Whole-cell proteome of wild-type Saccharomyces cerevisiae W303 in exponential growth (rows 1–484 of 4361)

Wild-type W303 baker's yeast was grown in rich glucose medium (YEPD) at 25 °C to mid-exponential phase, then harvested and lysed whole. Proteins were digested, labelled with isobaric tags and quantified by fractionated LC-MS/MS. These cells are the reference for a comparison with strains lacking the ubiquitin-conjugating enzymes Ubc4 or Ubc5.

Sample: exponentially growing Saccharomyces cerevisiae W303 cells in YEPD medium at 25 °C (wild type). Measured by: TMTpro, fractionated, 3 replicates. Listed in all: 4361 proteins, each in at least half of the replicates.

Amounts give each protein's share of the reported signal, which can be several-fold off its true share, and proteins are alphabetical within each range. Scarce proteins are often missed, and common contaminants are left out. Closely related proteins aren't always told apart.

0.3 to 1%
Acetyl-CoA carboxylase (ACC1); Pyruvate kinase 1 (CDC19); Elongation factor 2 (EFT1); Enolase 2 (ENO2); Fatty acid synthase subunit beta (FAS1); Fatty acid synthase subunit alpha (FAS2); Pyruvate decarboxylase isozyme 1 (PDC1); Phosphoglycerate kinase (PGK1); Large ribosomal subunit protein uL3 (RPL3).
Small ribosomal subunit protein eS4B (RPS4B); Ribosome-associated molecular chaperone SSB1 (SSB1); Glyceraldehyde-3-phosphate dehydrogenase 2 (TDH2); Elongation factor 1-alpha (TEF1); Multifunctional protein URA2 (URA2); Elongation factor 3A (YEF3).

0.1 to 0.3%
Aconitate hydratase, mitochondrial (ACO1); Acetyl-coenzyme A synthetase 2 (ACS2); Actin (ACT1); C-1-tetrahydrofolate synthase, cytoplasmic (ADE3); Phosphoribosylformylglycinamidine synthase (ADE6); Alcohol dehydrogenase 1 (ADH1); Adenylate kinase (ADK1); Alanine--tRNA ligase, mitochondrial (ALA1); Magnesium-activated aldehyde dehydrogenase, cytosolic (ALD6); tRNA-aminoacylation cofactor ARC1 (ARC1); Pentafunctional AROM polypeptide (ARO1).
Small ribosomal subunit protein RACK1 (ASC1); ATP synthase subunit alpha, mitochondrial (ATP1); ATP synthase subunit beta, mitochondrial (ATP2); Nuclear segregation protein BFR1 (BFR1); Protein BMH1 (BMH1); T-complex protein 1 subunit delta (CCT4); T-complex protein 1 subunit epsilon (CCT5); Cell division control protein 48 (CDC48); Leucine--tRNA ligase, cytoplasmic (CDC60); Clathrin heavy chain (CHC1); Clustered mitochondria protein 1 (CLU1).
Carbamoyl phosphate synthase arginine-specific large chain (CPA2); Cystathionine beta-synthase (CYS4); ATP-dependent RNA helicase DBP2 (DBP2); ATP-dependent RNA helicase DED1 (DED1); Aspartate--tRNA ligase, cytoplasmic (DPS1); Cys-Gly metallodipeptidase DUG1 (DUG1); Hydroxymethylglutaryl-CoA synthase (ERG13); Fructose-bisphosphate aldolase (FBA1); 1,3-beta-glucan synthase component FKS1 (FKS1); Phenylalanine--tRNA ligase beta subunit (FRS1); Eukaryotic translation initiation factor 5B (FUN12).
Probable RNA-directed RNA polymerase (gag-pol); Eukaryotic translation initiation factor 2 subunit gamma (GCD11); eIF-2-alpha kinase activator GCN1 (GCN1); Glutamine--tRNA ligase (GLN4); Glutamate synthase [NADH] (GLT1); 6-phosphogluconate dehydrogenase, decarboxylating 1 (GND1); Phosphoglycerate mutase 1 (GPM1); Glycine--tRNA ligase 1, mitochondrial (GRS1); GMP synthase [glutamine-hydrolyzing] (GUA1); Glutamate--tRNA ligase, cytoplasmic (GUS1); ATP-dependent molecular chaperone HSC82 (HSC82).
Heat shock protein 104 (HSP104); Heat shock protein 60, mitochondrial (HSP60); Hexokinase-1 (HXK1); Hexokinase-2 (HXK2); Isoleucine--tRNA ligase, cytoplasmic (ILS1); Ketol-acid reductoisomerase, mitochondrial (ILV5); Inosine-5'-monophosphate dehydrogenase 2 (IMD2); Inosine-5'-monophosphate dehydrogenase 3 (IMD3); Importin subunit beta-4 (KAP123); Endoplasmic reticulum chaperone BiP (KAR2); Lysine--tRNA ligase, cytoplasmic (KRS1).
3-isopropylmalate dehydratase (LEU1); 2-isopropylmalate synthase (LEU4); Midasin (MDN1); 5-methyltetrahydropteroyltriglutamate--homocysteine methyltransferase (MET6); External NADH-ubiquinone oxidoreductase 1, mitochondrial (NDE1); [NU+] prion formation protein 1 (NEW1); Eukaryotic translation initiation factor 3 subunit C (NIP1); Nucleolar protein 56 (NOP56); Nuclear localization sequence-binding protein (NSR1); Obg-like ATPase 1 (OLA1); Polyadenylate-binding protein, cytoplasmic and nuclear (PAB1).
Pyruvate decarboxylase isozyme 2 (PDC5); Protein disulfide-isomerase (PDI1); ATP-dependent 6-phosphofructokinase subunit alpha (PFK1); ATP-dependent 6-phosphofructokinase subunit beta (PFK2); Glucose-6-phosphate isomerase (PGI1); Plasma membrane ATPase 1 (PMA1); Mannose-1-phosphate guanyltransferase (PSA1); Pyruvate carboxylase 2 (PYC2); Translation initiation factor RLI1 (RLI1); DNA-directed RNA polymerase I subunit RPA135 (RPA135); DNA-directed RNA polymerase I subunit RPA190 (RPA190).
DNA-directed RNA polymerase II subunit RPB2 (RPB2); Eukaryotic translation initiation factor 3 subunit A (RPG1); Large ribosomal subunit protein uL16 (RPL10); Large ribosomal subunit protein uL5B (RPL11B); Large ribosomal subunit protein eL13B (RPL13B); Large ribosomal subunit protein eL14A (RPL14A); Large ribosomal subunit protein eL15A (RPL15A); Large ribosomal subunit protein uL13A (RPL16A); Large ribosomal subunit protein eL18A (RPL18A); Large ribosomal subunit protein uL1B (RPL1B); Large ribosomal subunit protein eL24B (RPL24B).
Large ribosomal subunit protein uL2B (RPL2B); Large ribosomal subunit protein eL32 (RPL32); Large ribosomal subunit protein eL34A (RPL34A); Large ribosomal subunit protein uL4A (RPL4A); Large ribosomal subunit protein uL18 (RPL5); Large ribosomal subunit protein eL6A (RPL6A); Large ribosomal subunit protein uL30B (RPL7B); Large ribosomal subunit protein eL8B (RPL8B); Large ribosomal subunit protein uL6A (RPL9A); 26S proteasome regulatory subunit RPN2 (RPN2); DNA-directed RNA polymerase II subunit RPB1 (RPO21).
Large ribosomal subunit protein uL10 (RPP0); Small ribosomal subunit protein uS17B (RPS11B); Small ribosomal subunit protein uS9A (RPS16A); Small ribosomal subunit protein uS13B (RPS18B); Small ribosomal subunit protein eS19A (RPS19A); Small ribosomal subunit protein eS1B (RPS1B); Small ribosomal subunit protein uS5 (RPS2); Small ribosomal subunit protein uS10 (RPS20); Small ribosomal subunit protein eS24B (RPS24B); Small ribosomal subunit protein uS3 (RPS3); Small ribosomal subunit protein uS7 (RPS5).
Small ribosomal subunit protein eS6B (RPS6B); Small ribosomal subunit protein eS7A (RPS7A); Small ribosomal subunit protein uS4A (RPS9A); rRNA biogenesis protein RRP5 (RRP5); Adenosylhomocysteinase (SAH1); S-adenosylmethionine synthase 2 (SAM2); Protein SCP160 (SCP160); Serine--tRNA ligase, cytoplasmic (SES1); Heat shock protein SSA2 (SSA2); Heat shock protein SSA4 (SSA4); Import motor subunit, mitochondrial (SSC1).
Heat shock protein homolog SSE1 (SSE1); Ribosome-associated complex subunit SSZ1 (SSZ1); Heat shock protein STI1 (STI1); Suppressor protein STM1 (STM1); Eukaryotic peptide chain release factor subunit 1 (SUP45); Glyceraldehyde-3-phosphate dehydrogenase 1 (TDH1); Elongation factor 1-gamma 2 (TEF4); Threonine--tRNA ligase, cytoplasmic (THS1); ATP-dependent RNA helicase eIF4A (TIF1); Eukaryotic initiation factor 4F subunit p150 (TIF4631); Eukaryotic translation initiation factor 5 (TIF5).
Transketolase 1 (TKL1); Mitochondrial import receptor subunit TOM70 (TOM70); Triosephosphate isomerase (TPI1); Tryptophan synthase (TRP5); Tyrosine--tRNA ligase, cytoplasmic (TYS1); Ubiquitin-activating enzyme E1 1 (UBA1); U3 small nucleolar RNA-associated protein 20 (UTP20); Valine--tRNA ligase, mitochondrial (VAS1); V-type proton ATPase catalytic subunit A (VMA1); V-type proton ATPase subunit B (VMA2); Vacuolar transporter chaperone 3 complex subunit 3 (VTC3).
Vacuolar transporter chaperone complex subunit 4 (VTC4); 5'-3' exoribonuclease 1 (XRN1); Arginine--tRNA ligase, cytoplasmic (YDR341C); Flavohemoprotein (YHB1); Zuotin (ZUO1).

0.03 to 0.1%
ADP,ATP carrier protein 3 (AAC3); Alanine/arginine aminopeptidase (AAP1); Actin-binding protein (ABP1); Phosphoribosylaminoimidazole-succinocarboxamide synthase (ADE1); Adenylosuccinate synthetase (ADE12); Adenylosuccinate lyase (ADE13); Bifunctional purine biosynthesis protein ADE16 (ADE16); Bifunctional purine biosynthetic protein ADE5,7 (ADE57); Alcohol dehydrogenase 2 (ADH2); Alcohol dehydrogenase 3, mitochondrial (ADH3); Adenosine kinase (ADO1); Peroxiredoxin AHP1 (AHP1); Altered inheritance of mitochondria protein 9, mitochondrial (AIM9); D-arabinono-1,4-lactone oxidase (ALO1); Protein APA1 (APA1); Aminopeptidase 2, mitochondrial (APE2); D-arabinose dehydrogenase [NAD(P)+] heavy chain (ARA1); ABC transporter ATP-binding protein ARB1 (ARB1); ADP-ribosylation factor 1 (ARF1); Argininosuccinate synthase (ARG1); Protein ARG5,6, mitochondrial (ARG5,6); Chorismate synthase ARO2 (ARO2); Aromatic amino acid aminotransferase 2 (ARO9); Probable metalloprotease ARX1 (ARX1); Asparagine synthetase [glutamine-hydrolyzing] 1 (ASN1); ATP synthase subunit gamma, mitochondrial (ATP3).
ATP synthase subunit 4, mitochondrial (ATP4); Branched-chain-amino-acid aminotransferase, mitochondrial (BAT1); Myosin tail region-interacting protein MTI1 (BBC1); GTPase-activating protein BEM2/IPL2 (BEM2); Glucan 1,3-beta-glucosidase (BGL2); Ribosome biogenesis protein BMS1 (BMS1); Elongation factor 1-gamma 1 (CAM1); H/ACA ribonucleoprotein complex subunit CBF5 (CBF5); T-complex protein 1 subunit gamma (CCT3); T-complex protein 1 subunit eta (CCT7); T-complex protein 1 subunit theta (CCT8); Cell division control protein 3 (CDC3); General negative regulator of transcription subunit 1 (CDC39); Chromo domain-containing protein 1 (CHD1); Proteasome-interacting protein CIC1 (CIC1); Citrate synthase, mitochondrial (CIT1); Cofilin (COF1); Coatomer subunit alpha (COP1); Cytochrome b-c1 complex subunit 1, mitochondrial (COR1); Peptidyl-prolyl cis-trans isomerase (CPR1); Peptidyl-prolyl cis-trans isomerase CPR6 (CPR6); Exportin-1 (CRM1); Coronin-like protein (CRN1); Cystathionine gamma-lyase (CYS3); Dihydroxyacetone kinase 1 (DAK1); ATP-dependent RNA helicase DBP10 (DBP10).
ATP-dependent RNA helicase DBP3 (DBP3); Asparagine--tRNA ligase, cytoplasmic (DED81); U3 small nucleolar RNA-associated protein 12 (DIP2); Exosome complex exonuclease DIS3 (DIS3); Dolichol-phosphate mannosyltransferase (DPM1); ATP-dependent RNA helicase DRS1 (DRS1); Deoxyhypusine synthase (DYS1); rRNA-processing protein EBP2 (EBP2); EH domain-containing and endocytosis protein 1 (EDE1); Elongation factor 1-beta (EFB1); Nascent polypeptide-associated complex subunit alpha (EGD2); Eisosome protein 1 (EIS1); Elongator complex protein 2 (ELP2); Enolase 1 (ENO1); Essential nuclear protein 1 (ENP1); Ribosome biogenesis protein ERB1 (ERB1); Squalene epoxidase ERG1 (ERG1); Acetyl-CoA acetyltransferase (ERG10); Lanosterol 14-alpha demethylase CYP51 (ERG11); Farnesyl pyrophosphate synthase (ERG20); 3-keto-steroid reductase ERG27 (ERG27); C-22 sterol desaturase ERG5 (ERG5); Sterol 24-C-methyltransferase ERG6 (ERG6); Squalene synthase ERG9 (ERG9); Enhancer of translation termination 1 (ETT1); Long-chain-fatty-acid--CoA ligase 1 (FAA1).
Long-chain-fatty-acid--CoA ligase 4 (FAA4); Peptidyl-prolyl cis-trans isomerase (FPR3); Phenylalanine--tRNA ligase alpha subunit (FRS2); Fumarate hydratase, mitochondrial (FUM1); Translation initiation factor eIF2B subunit epsilon (GCD6); Protein GCN20 (GCN20); NADP-specific glutamate dehydrogenase 1 (GDH1); NADP-specific glutamate dehydrogenase 2 (GDH3); ATPase GET3 (GET3); ADP-ribosylation factor-binding protein GGA2 (GGA2); Mitochondrial GTP/GDP carrier protein 1 (GGC1); Serine/threonine-protein kinase GIN4 (GIN4); Glutathione reductase (GLR1); Low specificity L-threonine aldolase (GLY1); Glycerol-3-phosphate dehydrogenase [NAD(+)] 1 (GPD1); Glycogen phosphorylase (GPH1); Glycerol-1-phosphate phosphohydrolase 2 (GPP2); Monothiol glutaredoxin-3 (GRX3); GTP-binding nuclear protein GSP1/CNR1 (GSP1); ATP-dependent RNA helicase HAS1 (HAS1); Eukaryotic translation initiation factor 3 subunit J (HCR1); Histone H3 (HHT1); Imidazole glycerol phosphate synthase hisHF (HIS7); Aspartate-semialdehyde dehydrogenase (HOM2); Aspartokinase (HOM3); Homoserine dehydrogenase (HOM6).
Heat shock protein 78, mitochondrial (HSP78); Histone H2B.1 (HTB1); Histidine--tRNA ligase, mitochondrial (HTS1); High-affinity hexose transporter HXT7 (HXT7); Eukaryotic translation initiation factor 5A-1 (HYP2); Isocitrate dehydrogenase [NADP], mitochondrial (IDP1); Elongator complex protein 1 (IKI3); Threonine dehydratase, mitochondrial (ILV1); Acetolactate synthase catalytic subunit, mitochondrial (ILV2); Dihydroxy-acid dehydratase, mitochondrial (ILV3); Golgin IMH1 (IMH1); Inorganic pyrophosphatase (IPP1); ISWI chromatin-remodeling complex ATPase ISW1 (ISW1); Oxysterol-binding protein homolog 4 (KES1); 2-oxoglutarate dehydrogenase, mitochondrial (KGD1); Glycolipid 2-alpha-mannosyltransferase (KRE2); RNA cytidine acetyltransferase (KRE33); Dihydrolipoyllysine-residue acetyltransferase component of pyruvate dehydrogenase complex, mitochondrial (LAT1); Deoxyhypusine hydroxylase (LIA1); Dihydrolipoyl dehydrogenase, mitochondrial (LPD1); Succinate--CoA ligase [ADP-forming] subunit beta, mitochondrial (LSC2); Sphingolipid long chain base-responsive protein LSP1 (LSP1); Homoisocitrate dehydrogenase, mitochondrial (LYS12); L-2-aminoadipate reductase (LYS2); Homocitrate synthase, mitochondrial (LYS21); Homoaconitase, mitochondrial (LYS4).
Ribosome biogenesis protein MAK21 (MAK21); Malate dehydrogenase, peroxisomal (MDH3); Mitochondrial distribution and morphology protein 38 (MDM38); Elongation factor G, mitochondrial (MEF1); Methionine--tRNA ligase, cytoplasmic (MES1); Sulfite reductase [NADPH] flavoprotein component (MET10); Homocysteine/cysteine synthase (MET17); Mitochondrial phosphate carrier protein (MIR1); C-1-tetrahydrofolate synthase, mitochondrial (MIS1); Protein MLP1 (MLP1); Multiple RNA-binding domain-containing protein 1 (MRD1); ATP-dependent RNA helicase MSS116, mitochondrial (MSS116); ATP-dependent RNA helicase DOB1 (MTR4); Diphosphomevalonate decarboxylase (MVD1); Myosin-2 (MYO2); NET1-associated nuclear protein 1 (NAN1); N-terminal acetyltransferase A complex subunit NAT1 (NAT1); Multisite-specific tRNA:(cytosine-C(5))-methyltransferase (NCL1); NADPH--cytochrome P450 reductase (NCP1); Nucleolar protein NET1 (NET1); Pro-apoptotic serine protease NMA111 (NMA111); Nucleolar complex protein 2 (NOC2); Nucleolar GTP-binding protein 1 (NOG1); Nucleolar GTP-binding protein 2 (NOG2); rRNA 2'-O-methyltransferase fibrillarin (NOP1); Nucleolar protein 12 (NOP12).
Nucleolar protein 13 (NOP13); 25S rRNA (cytosine(2870)-C(5))-methyltransferase (NOP2); Nucleolar protein 4 (NOP4); Nucleolar protein 58 (NOP58); Pescadillo homolog (NOP7); Nucleolar protein 9 (NOP9); Nicotinate phosphoribosyltransferase (NPT1); Nucleoporin NSP1 (NSP1); Nuclear migration protein NUM1 (NUM1); Nucleoporin NUP159 (NUP159); Nucleoporin NUP170 (NUP170); Nucleoporin NUP2 (NUP2); NADPH dehydrogenase 2 (OYE2); Actin cytoskeleton-regulatory complex protein PAN1 (PAN1); Deadenylation-dependent mRNA-decapping factor PAT1 (PAT1); Pyruvate dehydrogenase E1 component subunit alpha, mitochondrial (PDA1); ADP,ATP carrier protein 2 (PET9); Phosphoglucomutase 2 (PGM2); Prohibitin-2 (PHB2); Acid phosphatase PHO12 (PHO12); SRP-independent targeting protein 3 (PHO88); Lon protease homolog, mitochondrial (PIM1); Mannose-6-phosphate isomerase (PMI40); Dolichyl-phosphate-mannose--protein mannosyltransferase 2 (PMT2); Proliferating cell nuclear antigen (POL30); rDNA transcriptional regulator POL5 (POL5).
Non-selective voltage-gated ion channel 1 (POR1); Proteasome subunit alpha type-3 (PRE9); Ribose-phosphate pyrophosphokinase 5 (PRS5); Eukaryotic translation initiation factor 3 subunit B (PRT1); Pumilio homology domain family member 6 (PUF6); tRNA pseudouridine synthase 1 (PUS1); Delta-1-pyrroline-5-carboxylate dehydrogenase, mitochondrial (PUT2); Periodic tryptophan protein 1 (PWP1); Pyruvate kinase 2 (PYK2); Cytochrome b-c1 complex subunit 2, mitochondrial (QCR2); Replication factor A protein 1 (RFA1); Ran GTPase-activating protein 1 (RNA1); Ribonucleoside-diphosphate reductase large chain 1 (RNR1); Ribonucleoside-diphosphate reductase small chain 1 (RNR2); Ribonucleoside-diphosphate reductase large chain 2 (RNR3); Ribonucleoside-diphosphate reductase small chain 2 (RNR4); Large ribosomal subunit protein uL11B (RPL12B); Large ribosomal subunit protein uL13B (RPL16B); Large ribosomal subunit protein uL22B (RPL17B); Large ribosomal subunit protein eL19A (RPL19A); Large ribosomal subunit protein eL20A (RPL20A); Large ribosomal subunit protein eL21B (RPL21B); Large ribosomal subunit protein uL14A (RPL23A); Large ribosomal subunit protein uL23 (RPL25); Large ribosomal subunit protein uL24A (RPL26A); Large ribosomal subunit protein eL27B (RPL27B).
Large ribosomal subunit protein uL15 (RPL28); Large ribosomal subunit protein eL30 (RPL30); Large ribosomal subunit protein eL31B (RPL31B); Large ribosomal subunit protein eL33B (RPL33B); Large ribosomal subunit protein uL29B (RPL35B); Large ribosomal subunit protein eL36A (RPL36A); 26S proteasome regulatory subunit RPN1 (RPN1); 26S proteasome regulatory subunit RPN5 (RPN5); 26S proteasome regulatory subunit RPN6 (RPN6); DNA-directed RNA polymerase III subunit RPC1 (RPO31); Small ribosomal subunit protein uS2B (RPS0B); Small ribosomal subunit protein eS12 (RPS12); Small ribosomal subunit protein uS15 (RPS13); Small ribosomal subunit protein uS11B (RPS14B); Small ribosomal subunit protein uS19 (RPS15); Small ribosomal subunit protein eS17A (RPS17A); Small ribosomal subunit protein uS8A (RPS22A); Small ribosomal subunit protein uS12A (RPS23A); Small ribosomal subunit protein eS27B (RPS27B); Small ribosomal subunit protein eS28A (RPS28A); Small ribosomal subunit protein eS7B (RPS7B); Small ribosomal subunit protein eS8A (RPS8A); 26S proteasome subunit RPT4 (RPT4); 26S proteasome regulatory subunit 8 homolog (RPT6); Ribosomal RNA-processing protein 12 (RRP12); ATP-dependent rRNA helicase RRP3 (RRP3).
25S rRNA (adenine(645)-N(1))-methyltransferase (RRP8); E3 ubiquitin-protein ligase RSP5 (RSP5); Reticulon-like protein 1 (RTN1); RuvB-like protein 2 (RVB2); Reduced viability upon starvation protein 161 (RVS161); Fimbrin (SAC6); Succinate dehydrogenase [ubiquinone] flavoprotein subunit, mitochondrial (SDH1); SEC14 cytosolic factor (SEC14); COPII coat assembly protein SEC16 (SEC16); Vesicular-fusion protein SEC18 (SEC18); Coatomer subunit gamma (SEC21); Protein transport protein SEC23 (SEC23); Protein transport protein SEC24 (SEC24); Coatomer subunit beta (SEC26); Coatomer subunit beta' (SEC27); Protein transport protein SEC31 (SEC31); Ras-related protein SEC4 (SEC4); Phosphomannomutase (SEC53); ADP-ribosylation factor guanine nucleotide-exchange factor SEC7 (SEC7); Small glutamine-rich tetratricopeptide repeat-containing protein 2 (SGT2); Serine hydroxymethyltransferase, mitochondrial (SHM1); Serine hydroxymethyltransferase, cytosolic (SHM2); Protein SPA2 (SPA2); Endoplasmic reticulum transmembrane helix translocase (SPF1); FACT complex subunit SPT16 (SPT16); Transcription elongation factor SPT5 (SPT5).
Transcription elongation factor SPT6 (SPT6); Heat shock protein homolog SSE2 (SSE2); Nuclear cap-binding protein complex subunit 1 (STO1); Dolichyl-diphosphooligosaccharide--protein glycosyltransferase subunit STT3 (STT3); ATP-dependent RNA helicase SUB2 (SUB2); Eukaryotic translation initiation factor 2 subunit alpha (SUI2); Eukaryotic translation initiation factor 2 subunit beta (SUI3); Eukaryotic peptide chain release factor GTP-binding subunit (SUP35); Tricalbin-2 (TCB2); Tricalbin-3 (TCB3); T-complex protein 1 subunit alpha (TCP1); Threonine synthase (THR4); Eukaryotic translation initiation factor 4B (TIF3); Mitochondrial import inner membrane translocase subunit TIM44 (TIM44); Protein TMA108 (TMA108); Translationally-controlled tumor protein homolog (TMA19); E3 ubiquitin-protein ligase TOM1 (TOM1); DNA topoisomerase 2 (TOP2); Prolyl 3,4-dihydroxylase TPA1 (TPA1); Trehalose-phosphatase (TPS2); SAGA complex/NuA4 acetyltransferase complex subunit TRA1 (TRA1); Multifunctional tryptophan biosynthesis protein (TRP3); Peroxiredoxin TSA1 (TSA1); General transcriptional corepressor TUP1 (TUP1); Transposon Ty1-LR1 Gag polyprotein (TY1A-LR1); Transposon Ty1-OL Gag-Pol polyprotein (TY1B-OL).
UTP--glucose-1-phosphate uridylyltransferase (UGP1); Dihydroorotate dehydrogenase (fumarate) (URA1); Uridylate kinase (URA6); CTP synthase 1 (URA7); Nucleolar pre-ribosomal-associated protein 1 (URB1); Intracellular protein transport protein USO1 (USO1); U3 small nucleolar RNA-associated protein 10 (UTP10); U3 small nucleolar RNA-associated protein 22 (UTP22); U3 small nucleolar RNA-associated protein 6 (UTP6); Inositol hexakisphosphate and diphosphoinositol-pentakisphosphate kinase (VIP1); V-type proton ATPase subunit H (VMA13); V-type proton ATPase subunit E (VMA4); V-type proton ATPase subunit C (VMA5); V-type proton ATPase subunit a, vacuolar isoform (VPH1); Vacuolar protein sorting-associated protein 1 (VPS1); Vacuolar transporter chaperone complex subunit 2 (VTC2); VPS10 homolog 1 (VTH1); Tryptophan--tRNA ligase, cytoplasmic (WRS1); ATP-dependent bile acid permease (YBT1); Metal resistance protein YCF1 (YCF1); Flavoprotein-like protein YCP4 (YCP4); Mitochondrial protein import protein MAS5 (YDJ1); NADPH-dependent alpha-keto amide reductase (YDL124W); MYG1 protein YER156C (YER156C); Eukaryotic translation initiation factor 2A (YGR054W); Putative proline--tRNA ligase YHR020W (YHR020W).
Damage-control phosphatase YMR027W (YMR027W); Cysteine--tRNA ligase (YNL247W); Uncharacterized protein YOL098C (YOL098C); Aldehyde reductase YPR1 (YPR1); GTP-binding protein YPT1 (YPT1); RNA annealing protein YRA1 (YRA1); Protein ZEO1 (ZEO1); Zinc finger chaperone ZPR1 (ZPR1); Glucose-6-phosphate 1-dehydrogenase (ZWF1).

Translation elongation factors (EFT1, TEF1, YEF3) and glycolytic and fermentative enzymes (TDH2, CDC19, ENO2, PDC1, PGK1) lead the list, as expected for yeast fermenting glucose. Fatty acid synthase (FAS1, FAS2), acetyl-CoA carboxylase, ribosomal proteins and Hsp70/Hsp90 chaperones also rank near the top.